Title: Homo sapiens NFIX (Nuclear factor 1 X-type) (entries 1 to 170 of 340)

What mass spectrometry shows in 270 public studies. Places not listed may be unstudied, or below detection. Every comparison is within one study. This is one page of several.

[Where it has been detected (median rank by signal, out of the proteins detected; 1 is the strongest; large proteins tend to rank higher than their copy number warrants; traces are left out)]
* skin tumor; #620 of 6500 (1 study)
* head and neck squamous cell carcinoma tumor; #790 of 9200 (1 study)
* Merkel cell carcinoma xenograft tumor (Homo sapiens with Mus musculus); #950 of 11000 (1 study)
* cortical plate; #630 of 2600 (1 study)
* LNCaP AI cells; #1100 of 6700 (1 study)
* LGG275 astrocytoma cells; #960 of 5300 (1 study)
* iPSC-derived retinal pigment epithelium; #1200 of 7600 (1 study)
* prostate cancer cells; #1300 of 9600 (1 study)
* medulloblastoma tumor; #1300 of 8300 (1 study)
* anterior lens capsule; #1200 of 5500 (1 study)
* thoracic aorta; #1300 of 6800 (1 study)
* medulloblastoma; #1500 of 7700 (2 studies, 1300 to 1600)
* LNCaP cells; #1200 of 5000 (8 studies, middle half 950 to 1800)
* 1321N1 cells; #1800 of 11000 (1 study)
* Purkinje cells; #1000 of 3400 (1 study)
* synovial membrane; #1500 of 7000 (1 study)
* synovial fibroblasts; #1500 of 6000 (1 study)
* patient-derived glioblastoma cells; #1300 of 4100 (1 study)
* VCaP cells; #1700 of 7100 (1 study)
* articular chondrocytes; #1700 of 7200 (1 study)
* mesangial cells; #1700 of 6800 (1 study)
* Hs 578T cells; #1600 of 5800 (1 study)
* ventricular zone; #1100 of 2600 (1 study)
* diffuse intrinsic pontine glioma cells; #1300 of 3300 (1 study)
* SK-MEL-28 cells; #2500 of 11000 (1 study)
* dentate gyrus; #1700 of 4900 (1 study)
* MRC-5 cells; #1900 of 5900 (1 study)
* MRC-5 cells (Homo sapiens with Simian adenovirus Y25 with Severe acute respiratory syndrome coronavirus 2); #1900 of 5900 (1 study)
* retinal pigment epithelium; #2100 of 7100 (1 study)
* iPSC-derived astrocytes; #2100 of 6800 (3 studies, 1600 to 2800)
* hippocampal graft (Homo sapiens with Mus musculus); #2200 of 7600 (1 study)
* Tig120 fibroblasts; #1500 of 3500 (1 study)
* skin; #1500 of 3400 (6 studies, 1100 to 2400)
* colorectal tumor; #2700 of 10000 (1 study)
* MDA-MB-468 cells; #2500 of 8800 (2 studies, 2300 to 2800)
* skin fibroblasts; #1800 of 4100 (5 studies, 1500 to 4200)
* BT-549 cells; #2400 of 7000 (3 studies, 2100 to 3100)
* peripheral blood leukocytes; #1800 of 4100 (1 study)
* 22Rv1 cells; #2100 of 5600 (4 studies, 1300 to 3600)
* glioblastoma primary cells; #1600 of 3200 (1 study)
* cartilage chondrocytes; #1600 of 3100 (1 study)
* bone marrow mesenchymal stromal cells; #2200 of 5800 (1 study)
* OV231 cells; #2500 of 7200 (1 study)
* left ventricle myocardium; #1500 of 2800 (1 study)
* meibomian gland carcinoma cells; #1800 of 3800 (1 study)
* mesenchymal stem cells; #2300 of 6300 (3 studies, 1600 to 3200)
* nasal mucosa; #1900 of 4000 (1 study)
* HFFF-TERT fibroblasts (Homo sapiens with human cytomegalovirus); #2300 of 5800 (1 study)
* C-28/I2 cells; #1900 of 3800 (1 study)
* LS180 cells; #3200 of 11000 (1 study)
* Flp-In T-REx 293 cells; #2800 of 8300 (1 study)
* SCC13 cells; #2100 of 4400 (1 study)
* osteosarcoma cells; #2700 of 7100 (1 study)
* frontal lobe; #1700 of 3000 (1 study)
* cerebellum; #2000 of 3800 (3 studies, 1400 to 2100)
* craniopharyngioma; #1900 of 3600 (1 study)
* breast; #2600 of 6600 (2 studies, 2100 to 3200)
* skeletal muscle; #2200 of 4400 (2 studies, 1900 to 2500)
* midbrain organoids; #2600 of 6300 (1 study)
* PC-3 and PC-3M cells; #1700 of 2600 (1 study)
* SUM159PT cells; #2800 of 6800 (2 studies, 2600 to 2900)
* myotubes; #2300 of 4800 (1 study)
* KYSE-270 cells; #3100 of 8300 (1 study)
* muscle-tendon tissue; #1800 of 3000 (1 study)
* TIG-3 cells; #2800 of 6700 (1 study)
* PC-3 cells; #2800 of 6600 (8 studies, middle half 2300 to 3200)
* brown adipocytes; #1900 of 3100 (1 study)
* subcutaneous adipose tissue; #2200 of 3900 (1 study)
* aortic valve; #2200 of 3800 (1 study)
* soleus muscle; #2500 of 4700 (2 studies, 2200 to 2800)
* PNT1A cells; #2600 of 5300 (1 study)
* gingival fibroblasts (Homo sapiens with Human alphaherpesvirus 1); #2600 of 5200 (1 study)
* SK-N-BE(2) cells; #2700 of 5600 (1 study)
* nasal epithelium ALI culture; #2400 of 4300 (1 study)
* PEO1 cells; #2900 of 6300 (1 study)
* temporal cortex; #2700 of 5300 (1 study)
* high-grade glioma; #2500 of 4600 (1 study)
* brain; #2600 of 5100 (3 studies, 2100 to 2700)
* dermal fibroblasts; #2900 of 5900 (5 studies, 1300 to 3900)
* IMR-90 cells; #3200 of 7500 (1 study)
* glioblastoma tumor; #2100 of 3100 (1 study)
* melanoma; #3000 of 6100 (2 studies, 1700 to 4200)
* BE(2)-C cells; #3300 of 7400 (1 study)
* U251 cells; #3200 of 6600 (2 studies, 2300 to 4000)
* nasal epithelium ALI culture (Homo sapiens with Severe acute respiratory syndrome coronavirus 2); #2600 of 4300 (1 study)
* DKFZ-BT40 cells; #3000 of 5600 (1 study)
* endometrium; #2500 of 4000 (1 study)
* SW1990 cells; #3400 of 7000 (1 study)
* glioblastoma cells; #3400 of 7200 (3 studies, 1700 to 6200)
* fibroblasts; #3100 of 6100 (2 studies, 3000 to 3300)
* breast tumor; #3000 of 5800 (2 studies, 2100 to 4000)
* A-498 cells; #3500 of 7400 (1 study)
* bone marrow mesenchymal stem cells; #3000 of 5500 (2 studies, 1900 to 4100)
* prostate cancer organoids; #3400 of 7100 (1 study)
* BJ-5ta cells; #3300 of 6400 (1 study)
* prostate; #2800 of 4700 (2 studies, 1600 to 4000)
* osteoblasts; #3500 of 7100 (1 study)
* right atrial appendage; #2600 of 3900 (1 study)
* occipital artery; #2700 of 4200 (1 study)
* iPSC-derived astrocytes (Homo sapiens with JC polyomavirus); #3600 of 7600 (1 study)
* temporal artery; #2700 of 4200 (1 study)
* patient-derived tumoroids; #3400 of 6600 (1 study)
* dental pulp stem cells; #2800 of 4400 (1 study)
* lung; #3800 of 8300 (2 studies)
* ARPE-19 cells; #3900 of 8300 (1 study)
* cultured breast cell line; #3600 of 6900 (1 study)
* pancreatic cancer cells; #3500 of 6300 (3 studies, 2400 to 4100)
* valve interstitial cells; #3900 of 7600 (1 study)
* SH-SY5Y cells; #4000 of 8000 (2 studies, 2500 to 5600)
* cortical organoids; #3300 of 5400 (2 studies, 2600 to 4000)
* SK-N-BE(2) cells (Homo sapiens with Human alphaherpesvirus 3); #3400 of 5600 (1 study)
* 1BR3-hTERT cells; #3900 of 7400 (1 study)
* DKFZ-BT66 cells; #3500 of 5700 (1 study)
* A375 cells; #3600 of 6100 (7 studies, 3100 to 5100)
* PANC-1 cells; #4300 of 8500 (2 studies, 4200 to 4500)
* glioma stem cells; #4400 of 8500 (2 studies, 4000 to 4800)
* MIA PaCa-2 cells; #3700 of 6100 (4 studies, 3500 to 4200)
* cholangiocytes; #4100 of 7500 (1 study)
* LS174T cells; #3700 of 6000 (1 study)
* SW1463 cells; #4500 of 8600 (1 study)
* PSN1 cells; #4500 of 8900 (1 study)
* kidney tubules; #3400 of 5000 (1 study)
* HFF-1 cells; #4100 of 7200 (2 studies, 3200 to 5000)
* left atrium; #3600 of 5300 (1 study)
* right atrium; #3600 of 5300 (1 study)
* peripheral blood leukemia cells; #3700 of 5600 (2 studies, 3600 to 3800)
* tumor pericytes; #3700 of 5600 (1 study)
* tumor; #4000 of 6200 (1 study)
* A375R cells; #3800 of 5600 (1 study)
* colorectal cancer organoids; #4100 of 6400 (1 study)
* leukemic stem/progenitor cells; #4500 of 7800 (1 study)
* D283 Med cells; #5000 of 9600 (1 study)
* MD55A3 cells; #4600 of 7700 (1 study)
* HEK293 cells; #4900 of 8900 (4 studies, 4200 to 5500)
* cultured adipocytes; #4100 of 6000 (1 study)
* NB1 cells; #4800 of 8300 (2 studies, 4100 to 5500)
* exocrine pancreas; #4400 of 6700 (1 study)
* MDA-MB-231 cells; #4500 of 7000 (3 studies, 930 to 6100)
* A549 cells; #4200 of 6200 (1 study)
* SW620 cells; #4300 of 6500 (1 study)
* OV81.2 cells; #4600 of 7200 (1 study)
* HFFF-TERT fibroblasts (Homo sapiens with Human betaherpesvirus 5); #4300 of 6200 (1 study)
* HT-1080 cells; #4900 of 8200 (1 study)
* cervical squamous cell carcinoma cells; #4300 of 6300 (1 study)
* GAMG cells; #4500 of 7000 (2 studies, 4500 to 4600)
* gastric cancer cell lines; #4700 of 7500 (1 study)
* ovarian tumor; #4700 of 7300 (3 studies, 2600 to 5800)
* HCT116 cells; #5000 of 7800 (4 studies, 3800 to 5900)
* MEL202 R625G-DEG cells; #5000 of 7900 (1 study)
* mammary xenograft tumor (Homo sapiens with Mus musculus); #5100 of 8300 (1 study)
* pancreatic tumor; #5100 of 8200 (2 studies, 4700 to 5500)
* T47D cells; #4700 of 6900 (1 study)
* Huh7 cells; #4800 of 7200 (1 study)
* MCF-7 cells; #5200 of 7800 (1 study)
* MEG-01 cells; #5100 of 7400 (1 study)
* COR-L24 cells; #5500 of 8500 (1 study)
* RKO cells; #5200 of 7400 (1 study)
* NALM-6 cells; #5500 of 8100 (1 study)
* Mast97 cells; #6000 of 8700 (1 study)
* KCNR cells; #6100 of 8700 (1 study)

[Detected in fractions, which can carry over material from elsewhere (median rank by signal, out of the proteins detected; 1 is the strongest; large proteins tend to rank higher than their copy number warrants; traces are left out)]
* engineered vascular tissue, ECM-enriched extract (guanidine); #1300 of 7800 (1 study)
* glioblastoma cells, mitochondria-associated membranes; #1800 of 7500 (1 study)

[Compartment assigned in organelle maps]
* nucleus; liver, SGBS adipocytes, SGBS preadipocytes
* nucleus, including speckles; U251 cells

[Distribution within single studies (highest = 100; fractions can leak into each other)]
* prostate cancer cell lines 100, central nervous system cancer cell lines 54, bone cancer cell lines 45, stomach cancer cell lines 32, down to haematopoietic and lymphoid cancer cell lines 12
* HCC1187 cells 100, HCC1569 cells 31, BT-549 cells 29, HCC1937 cells 22, down to SK-BR-3 cells 8
* HCC1599 cells 100, HCC2157 cells 65, BT-549 cells 62, HCC1937 cells 42, down to SUM185PE cells 15
* RPMI-7951 cells 100, A375 cells 53, G-361 cells 22, SK-MEL-3 cells 19, down to SH-4 cells 17
* 697 cells 100, COG-LL-394h cells 89, HAL-01 cells 84, Kasumi-2 cells 83, down to MN-60 cells 3
* REH cells 100, P30-OHKUBO cells 99, 697 cells 93, P12-ICHIKAWA cells 40, down to CCRF-SB cells 24